# Ntrk3, NT-3 growth factor receptor, Mus musculus [Q6VNS1]

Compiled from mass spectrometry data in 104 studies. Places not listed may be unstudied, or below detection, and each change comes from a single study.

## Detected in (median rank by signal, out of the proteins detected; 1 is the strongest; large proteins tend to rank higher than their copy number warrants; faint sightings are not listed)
- embryonic cerebral cortex: no. 1400 of 6200 (2 studies, 630 to 2300)
- cerebrospinal fluid: no. 830 of 1900 (1 study)
- hippocampal neurons: no. 1600 of 7300 (2 studies, 1500 to 1700)
- dentate gyrus: no. 1300 of 4700 (1 study)
- cerebral cortex: no. 1600 of 6500 (8 studies, middle half 1400 to 2700)
- hippocampus: no. 1900 of 4900 (29 studies, middle half 1400 to 2300)
- cultured hippocampal neurons: no. 1800 of 4400 (1 study)
- hippocampal CA pyramidal cell layer: no. 1800 of 3800 (1 study)
- Pfa1 embryonic fibroblasts: no. 1600 of 2800 (1 study)
- cerebellum: no. 2700 of 6600 (5 studies, 2000 to 4100)
- dentate gyrus granule cell layer: no. 2100 of 3700 (1 study)
- frontal cortex: no. 2700 of 5400 (2 studies, 2400 to 3000)
- prefrontal cortex: no. 3000 of 6200 (3 studies, 2600 to 3300)
- brain: no. 3000 of 6100 (21 studies, middle half 2700 to 3900)
- forebrain excitatory neurons: no. 2600 of 4700 (1 study)
- cortex: no. 2800 of 5400 (2 studies, 2700 to 2900)
- aorta: no. 2700 of 4800 (1 study)
- cortical neurons: no. 3200 of 6900 (3 studies, 68 to 5300)
- thoracic aorta: no. 3500 of 7900 (1 study)
- striatum: no. 3200 of 5700 (7 studies, 2200 to 3500)
- brown adipose tissue: no. 3100 of 5200 (2 studies, 2900 to 3300)
- nucleus accumbens: no. 3300 of 5400 (1 study)
- liver: no. 4300 of 8700 (2 studies, 4100 to 4400)
- hypothalamus: no. 3900 of 6700 (4 studies, 2300 to 4400)
- glomerulus: no. 4100 of 7200 (2 studies, 2800 to 5300)
- midbrain: no. 3500 of 5100 (1 study)
- kidney: no. 5200 of 11000 (1 study)
- thalamus: no. 4900 of 8800 (1 study)
- dorsal root ganglion: no. 5100 of 8800 (2 studies, 5000 to 5200)
- glomeruli: no. 5400 of 9700 (1 study)
- kidney glomerulus: no. 5300 of 8800 (1 study)
- primary neurons: no. 6300 of 9200 (1 study)

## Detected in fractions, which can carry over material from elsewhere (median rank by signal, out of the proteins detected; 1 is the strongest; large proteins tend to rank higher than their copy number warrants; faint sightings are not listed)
- hippocampus, synaptosomes: no. 1400 of 6600 (2 studies, 900 to 1800)
- brain, membranes: no. 1200 of 3900 (1 study)

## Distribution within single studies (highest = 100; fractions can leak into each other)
- hippocampus 100, cerebral cortex 88, cerebellum 49
- brain 100, liver 39, kidney 24
- fractions of neural stem cells: nucleus 100, whole 58, cytosol 46
- hippocampus 100, frontal cortex 64, olfactory bulb 60, septum 55, down to tectum 37

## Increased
- E15.5 vs E14 [neocortex lysate of CD-1 mice]: 3-fold (n=3)
- E17 vs E15.5 [polysome fraction from neocortex of CD-1 mice]: 1.7-fold (n=3)

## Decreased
- lysolecithin lesion at 7 dpi vs no injection [corpus callosum of mice]: quantified only in 0 dpi control (n=4)

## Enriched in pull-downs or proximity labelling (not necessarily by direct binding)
- light irradiation (100 mA) vs no light [biotin-labeled proteins enriched from mouse cerebellum after in vivo photo-proximity labeling with GRID2 nanobody Nb381-DBF and labeling reagent 1]: 2.4-fold (n=2)
- light irradiation (50 mA) vs 0 mA [biotin-labeled proteins enriched from mouse cerebellum after in vivo photo-proximity labeling with GRID2 nanobody Nb381-DBF and labeling reagent 2]: quantified only in light 50 mA (n=2)
- light irradiation (100 mA) vs no light [biotin-labeled proteins enriched from mouse cerebellum after in vivo photo-proximity labeling with GRID2 nanobody Nb381-DBF and labeling reagent 3 (Hyd-PEG4-dBt)]: 4.3-fold (n=2)
- light irradiation (50 mA) vs no light [biotin-labeled proteins enriched from mouse cerebellum after in vivo photo-proximity labeling with GRID2 nanobody Nb381-DBF and labeling reagent 3 (Hyd-PEG4-dBt)]: 7.1-fold (n=2)
- Nb381-DBF (GRID2-targeted) vs MBF-COOH photosensitizer [biotin-labeled proteins enriched from mouse cerebellum after in vivo photo-proximity labeling with labeling reagent 2]: quantified only in Nb381-DBF (n=2)
- PSD95 turboID vs cytosolic turboID [streptavidin pull-downs of biotinylated proteins from mouse cortical neurons]: 2.5-fold (n=2)
- PSD95 intrabody-TurboID vs control TurboID, wild-type mice, 1 month [biotinylated proteins captured from hippocampal CA1 pyramidal neurons of mice]: 4.8-fold (n=4)
- PSD95 intrabody-TurboID vs control TurboID, AppNL-G-F mice, 1 month [biotinylated proteins captured from hippocampal CA1 pyramidal neurons of mice]: 5.3-fold (n=4)
- PSD95 intrabody-TurboID vs control TurboID, wild-type mice, 6 months [biotinylated proteins captured from hippocampal CA1 pyramidal neurons of mice]: 7.5-fold (n=4)
- PSD95 intrabody-TurboID vs control TurboID, AppNL-G-F mice, 6 months [biotinylated proteins captured from hippocampal CA1 pyramidal neurons of mice]: 6.1-fold (n=4); this study has 3 more such comparisons
- anti-IgLON5 antibody-induced IgLON5 cluster proximity labeling vs control IgG labeling [primary hippocampal neurons from wild-type neonatal mice cultured to DIV12, biotinylated by antibody-guided proximity labeling]: 2.6-fold (n=4)
- PSD-targeted TurboID vs no TurboID [streptavidin pull-downs from somatosensory cortex of Tlx3-Cre mice (layer 5 IT neurons)]: quantified only in Tlx3 PSD (n=2)
- PSD-targeted TurboID vs no TurboID [streptavidin pull-downs from somatosensory cortex of Sim1-Cre mice (layer 5 PT neurons)]: quantified only in Sim1 PSD (n=2)
- Anxa1-Cre APEX2 pull-down vs Cre-negative control, Lrrk2 G2019S vehicle [streptavidin pull-downs of APEX2-biotinylated proteins from the substantia nigra pars compacta of adult mice with Anxa1-Cre-targeted dopamine neurons]: quantified only in G2019S vehicle (n=3)

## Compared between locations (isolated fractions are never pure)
- hippocampus vs cerebral cortex [Mus musculus]: 1.7-fold higher (n=16)
- kidney vs brain [Mus musculus]: 4.3-fold lower (n=2)
- liver vs brain [Mus musculus]: 2.6-fold lower (n=2)
- nucleus vs whole cell input [mouse neural stem cells]: 1.7-fold higher (n=4)
- nucleus vs cytosol [mouse neural stem cells]: 2.1-fold higher (n=4)